purB (Adenylosuccinate lyase) in Pseudomonas aeruginosa

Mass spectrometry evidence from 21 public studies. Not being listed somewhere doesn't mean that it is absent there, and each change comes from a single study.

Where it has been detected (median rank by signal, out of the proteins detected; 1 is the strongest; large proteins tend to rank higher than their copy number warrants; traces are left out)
- cultured cells (Pseudomonas aeruginosa with Pseudomonas phage WCHPA-P1) | #65 of 3400 (1 study)
- cultured cells (Pseudomonas aeruginosa with Pseudomonas phage phiKZ) | #190 of 3000 (2 studies, 170 to 200)
- intracellular in epithelial cells (Pseudomonas aeruginosa with Homo sapiens) | #560 of 4200 (1 study)
- cultured cells | #450 of 2700 (16 studies, middle half 310 to 590)
- pellicle biofilm | #1300 of 1800 (1 study)

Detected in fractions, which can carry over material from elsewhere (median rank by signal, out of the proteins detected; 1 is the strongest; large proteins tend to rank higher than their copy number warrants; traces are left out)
- cultured cells, soluble fraction | #190 of 2200 (1 study)
- cultured cells, membranes | #720 of 3600 (1 study)
- cultured cells, extracellular vesicles | #530 of 1800 (1 study)

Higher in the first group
- nutrient-replete growth vs 48 h nitrogen starvation — Pseudomonas aeruginosa UCBPP-PA14 cells in MOPS minimal medium — 3.3-fold (n=4)